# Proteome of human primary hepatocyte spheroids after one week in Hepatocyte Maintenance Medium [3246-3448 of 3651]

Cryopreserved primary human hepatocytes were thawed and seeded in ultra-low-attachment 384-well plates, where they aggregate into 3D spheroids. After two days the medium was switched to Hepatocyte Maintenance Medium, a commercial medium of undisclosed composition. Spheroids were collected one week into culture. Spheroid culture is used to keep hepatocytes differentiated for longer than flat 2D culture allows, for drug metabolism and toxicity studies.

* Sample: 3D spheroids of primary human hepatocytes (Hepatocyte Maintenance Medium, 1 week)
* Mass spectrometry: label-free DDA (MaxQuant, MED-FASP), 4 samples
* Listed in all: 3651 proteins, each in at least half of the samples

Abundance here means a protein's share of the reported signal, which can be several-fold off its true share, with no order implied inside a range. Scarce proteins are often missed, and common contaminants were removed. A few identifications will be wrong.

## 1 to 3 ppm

| gene | protein |
| --- | --- |
| AQR | RNA helicase aquarius |
| ARL2BP | ADP-ribosylation factor-like protein 2-binding protein |
| C6orf120 | UPF0669 protein C6orf120 |
| CDC37L1 | Hsp90 co-chaperone Cdc37-like 1 |
| CDC5L | Cell division cycle 5-like protein |
| COG2 | Conserved oligomeric Golgi complex subunit 2 |
| COG4 | Conserved oligomeric Golgi complex subunit 4 |
| COL5A1 | Collagen alpha-1(V) chain |
| COQ4 | Ubiquinone biosynthesis protein COQ4 homolog, mitochondrial |
| COX19 | Cytochrome c oxidase assembly protein COX19 |
| CPM | Carboxypeptidase M |
| CPSF3 | Cleavage and polyadenylation specificity factor subunit 3 |
| CPTP | Ceramide-1-phosphate transfer protein |
| DNAJB6 | DnaJ homolog subfamily B member 6 |
| EIF4E2 | Eukaryotic translation initiation factor 4E type 2 |
| ENOSF1 | Mitochondrial enolase superfamily member 1 |
| FAM3C | Protein FAM3C |
| FCGRT | IgG receptor FcRn large subunit p51 |
| FERMT3 | Fermitin family homolog 3 |
| GEMIN5 | Gem-associated protein 5 |
| GPR180 | Integral membrane protein GPR180 |
| INSR | Insulin receptor |
| KIFBP | KIF-binding protein |
| MRPL41 | Large ribosomal subunit protein mL41 |
| MRPS10 | Small ribosomal subunit protein uS10m |
| MT-ND3 | NADH-ubiquinone oxidoreductase chain 3 |
| MTIF3 | Translation initiation factor IF-3, mitochondrial |
| NDUFAF3 | NADH dehydrogenase [ubiquinone] 1 alpha subcomplex assembly factor 3 |
| NID1 | Nidogen-1 |
| NIFK | MKI67 FHA domain-interacting nucleolar phosphoprotein |
| NOL6 | Nucleolar protein 6 |
| NQO1 | NAD(P)H dehydrogenase [quinone] 1 |
| PI4KA | Phosphatidylinositol 4-kinase alpha |
| PIGS | GPI-anchor transamidase component PIGS |
| PITHD1 | PITH domain-containing protein 1 |
| PRPF4 | U4/U6 small nuclear ribonucleoprotein Prp4 |
| PZP | Pregnancy zone protein |
| RAD21 | Double-strand-break repair protein rad21 homolog |
| RBM17 | Splicing factor 45 |
| RFT1 | Man(5)GlcNAc(2)-PP-dolichol translocation protein RFT1 |
| SNAP29 | Synaptosomal-associated protein 29 |
| TAOK3 | Serine/threonine-protein kinase TAO3 |
| TAP1 | Antigen peptide transporter 1 |
| TBC1D13 | TBC1 domain family member 13 |
| TCAIM | T-cell activation inhibitor, mitochondrial |
| TMBIM1 | Protein lifeguard 3 |
| TMEM176A | Transmembrane protein 176A |
| TMEM50B | Transmembrane protein 50B |
| TRIM26 | Tripartite motif-containing protein 26 |
| TRMT1 | tRNA (guanine(26)-N(2))-dimethyltransferase |
| USP10 | Ubiquitin carboxyl-terminal hydrolase 10 |
| VKORC1L1 | Vitamin K epoxide reductase complex subunit 1-like protein 1 |
| VPS52 | Vacuolar protein sorting-associated protein 52 homolog |
| WIPI1 | WD repeat domain phosphoinositide-interacting protein 1 |
| YBX3 | Y-box-binding protein 3 |

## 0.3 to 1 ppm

| gene | protein name |
| --- | --- |
| AAAS | Aladin |
| ABHD12 | Lysophosphatidylserine lipase ABHD12 |
| ACAT1 |  |
| AGAP3 | Arf-GAP with GTPase, ANK repeat and PH domain-containing protein 3 |
| ANXA3 | Annexin A3 |
| ARHGEF40 | Rho guanine nucleotide exchange factor 40 |
| ARHGEF7 | Rho guanine nucleotide exchange factor 7 |
| ARL2 | ADP-ribosylation factor-like protein 2 |
| ARL3 | ADP-ribosylation factor-like protein 3 |
| ARMC10 | Armadillo repeat-containing protein 10 |
| ARRDC1 | Arrestin domain-containing protein 1 |
| ATP2B2 | Plasma membrane calcium-transporting ATPase 2 |
| ATP2B4 | Plasma membrane calcium-transporting ATPase 4 |
| BABAM1 | BRISC and BRCA1-A complex member 1 |
| BAG5 | BAG family molecular chaperone regulator 5 |
| C19orf25 | UPF0449 protein C19orf25 |
| CDKN2AIP | CDKN2A-interacting protein |
| CERT1 | Ceramide transfer protein |
| CFAP20 | Cilia- and flagella-associated protein 20 |
| CHM | Rab proteins geranylgeranyltransferase component A 1 |
| CIAO2B | Cytosolic iron-sulfur assembly component 2B |
| CIRBP | Cold-inducible RNA-binding protein |
| COBL | Protein cordon-bleu |
| CPNE6 | Copine-6 |
| CYFIP2 | Cytoplasmic FMR1-interacting protein 2 |
| CYP4F12 | Cytochrome P450 4F12 |
| DAP3 | Small ribosomal subunit protein mS29 |
| DCAKD | Dephospho-CoA kinase domain-containing protein |
| DCTPP1 | dCTP pyrophosphatase 1 |
| DICER1 | Endoribonuclease Dicer |
| DOCK1 | Dedicator of cytokinesis protein 1 |
| EBNA1BP2 | Probable rRNA-processing protein EBP2 |
| EMC10 | ER membrane protein complex subunit 10 |
| EMC6 | ER membrane protein complex subunit 6 |
| EPDR1 | Mammalian ependymin-related protein 1 |
| ETNPPL | Ethanolamine-phosphate phospho-lyase |
| EXOC6 | Exocyst complex component 6 |
| EXOC7 | Exocyst complex component 7 |
| FAAH | Fatty-acid amide hydrolase 1 |
| FARP2 | FERM, ARHGEF and pleckstrin domain-containing protein 2 |
| FBXL15 | F-box/LRR-repeat protein 15 |
| FSTL1 | Follistatin-related protein 1 |
| G6PD | Glucose-6-phosphate 1-dehydrogenase |
| GMPS | GMP synthase [glutamine-hydrolyzing] |
| GOLGA4 | Golgin subfamily A member 4 |
| GRAMD4 | GRAM domain-containing protein 4 |
| GRB2 | Growth factor receptor-bound protein 2 |
| H1-5 | Histone H1.5 |
| HELZ2 | 3'-5' exoribonuclease HELZ2 |
| HSDL1 | Inactive hydroxysteroid dehydrogenase-like protein 1 |
| HYAL1 | Hyaluronidase-1 |
| IGHA1 | Immunoglobulin heavy constant alpha 1 |
| IGSF8 | Immunoglobulin superfamily member 8 |
| IMPA2 | Inositol monophosphatase 2 |
| INHBC | Inhibin beta C chain |
| IPO13 | Importin-13 |
| ITSN1 | Intersectin-1 |
| KBTBD11 | Kelch repeat and BTB domain-containing protein 11 |
| LSM1 | U6 snRNA-associated Sm-like protein LSm1 |
| MAK16 | Protein MAK16 homolog |
| MAN1A2 | Mannosyl-oligosaccharide 1,2-alpha-mannosidase IB |
| MAN2B2 | Epididymis-specific alpha-mannosidase |
| MASP1 | Mannan-binding lectin serine protease 1 |
| MCUR1 | Mitochondrial calcium uniporter regulator 1 |
| MET | Hepatocyte growth factor receptor |
| MINDY1 | Ubiquitin carboxyl-terminal hydrolase MINDY-1 |
| MMGT1 | ER membrane protein complex subunit 5 |
| MOCS2 | Molybdopterin synthase catalytic subunit |
| MRPL53 | Large ribosomal subunit protein mL53 |
| MRPS18A | Large ribosomal subunit protein mL66 |
| MRPS30 | Large ribosomal subunit protein mL65 |
| MTMR12 | Myotubularin-related protein 12 |
| NDUFB11 | NADH dehydrogenase [ubiquinone] 1 beta subcomplex subunit 11, mitochondrial |
| NMRK1 | Nicotinamide riboside kinase 1 |
| NRAS/HRAS | GTPase NRas |
| NT5C3A | Cytosolic 5'-nucleotidase 3A |
| NUP214 | Nuclear pore complex protein Nup214 |
| ORMDL2/ORMDL1 | ORM1-like protein 2 |
| PAXX | Protein PAXX |
| PCF11 | Pre-mRNA cleavage complex 2 protein Pcf11 |
| PCM1 | Pericentriolar material 1 protein |
| PDCL3 | Phosducin-like protein 3 |
| PEX6 | Peroxisomal ATPase PEX6 |
| PFDN1 | Prefoldin subunit 1 |
| PIK3R1 | Phosphatidylinositol 3-kinase regulatory subunit alpha |
| PLBD2 | Putative phospholipase B-like 2 |
| PLTP | Phospholipid transfer protein |
| PPAN | Suppressor of SWI4 1 homolog |
| PPME1 | Protein phosphatase methylesterase 1 |
| PPP2R1B | Serine/threonine-protein phosphatase 2A 65 kDa regulatory subunit A beta isoform |
| PPP4R3A | Serine/threonine-protein phosphatase 4 regulatory subunit 3A |
| PTK2 | Focal adhesion kinase 1 |
| PTP4A1/PTP4A2 | Protein tyrosine phosphatase type IVA 1 |
| PTPMT1 | Phosphatidylglycerophosphatase and protein-tyrosine phosphatase 1 |
| PTRH1 | Peptidyl-tRNA hydrolase |
| PUM2 | Pumilio homolog 2 |
| PXDC1 | PX domain-containing protein 1 |
| QRSL1 | Glutamyl-tRNA(Gln) amidotransferase subunit A, mitochondrial |
| QTRT1 | Queuine tRNA-ribosyltransferase catalytic subunit 1 |
| RAB20 | Ras-related protein Rab-20 |
| RANBP10 | Ran-binding protein 10 |
| RANBP3 | Ran-binding protein 3 |
| RBM26 | RNA-binding protein 26 |
| RDH13 | Retinol dehydrogenase 13 |
| REPS1 | RalBP1-associated Eps domain-containing protein 1 |
| RIC8A | Chaperone Ric-8A |
| RICTOR | Rapamycin-insensitive companion of mTOR |
| SAFB2 | Scaffold attachment factor B2 |
| SART1 | U4/U6.U5 tri-snRNP-associated protein 1 |
| SART3 | Spliceosome associated factor 3, U4/U6 recycling protein |
| SDR39U1 | Epimerase family protein SDR39U1 |
| SGTA | Small glutamine-rich tetratricopeptide repeat-containing protein alpha |
| SLC25A46 | Mitochondrial outer membrane protein SLC25A46 |
| SLC26A1 | Sulfate anion transporter 1 |
| SLC35C1 | GDP-fucose transporter 1 |
| SLC44A1 | Choline transporter-like protein 1 |
| SMARCC2 | SWI/SNF complex subunit SMARCC2 |
| SPARC | SPARC |
| STK24 | Serine/threonine-protein kinase 24 |
| STK25 | Serine/threonine-protein kinase 25 |
| SUGCT | Succinyl-CoA:glutarate CoA-transferase |
| SYBU | Syntabulin |
| TAB1 | TGF-beta-activated kinase 1 and MAP3K7-binding protein 1 |
| TAPBPL | Tapasin-related protein |
| TCAF2 | TRPM8 channel-associated factor 2 |
| TELO2 | Telomere length regulation protein TEL2 homolog |
| TFPI | Tissue factor pathway inhibitor |
| THOC3 | THO complex subunit 3 |
| TLR3 | Toll-like receptor 3 |
| TMEM161A | Transmembrane protein 161A |
| TMEM43 | Transmembrane protein 43 |
| TMEM45B | Transmembrane protein 45B |
| TMEM87A | Transmembrane protein 87A |
| TNS3 | Tensin-3 |
| TRIP11 | Thyroid receptor-interacting protein 11 |
| TTC1 | Tetratricopeptide repeat protein 1 |
| TUT7 | Terminal uridylyltransferase 7 |
| U2SURP | U2 snRNP-associated SURP motif-containing protein |
| UBR2 | E3 ubiquitin-protein ligase UBR2 |
| UBTF | Nucleolar transcription factor 1 |
| WASHC2A | WASH complex subunit 2A |
| WDR18 | WD repeat-containing protein 18 |
| YBEY | Endoribonuclease YbeY |
| YES1 | Tyrosine-protein kinase Yes |
| YIPF3 | Protein YIPF3 |
| ZC3HC1 | Zinc finger C3HC-type protein 1 |
| ZNF638 | Zinc finger protein 638 |
| ZZEF1 | Zinc finger ZZ-type and EF-hand domain-containing protein 1 |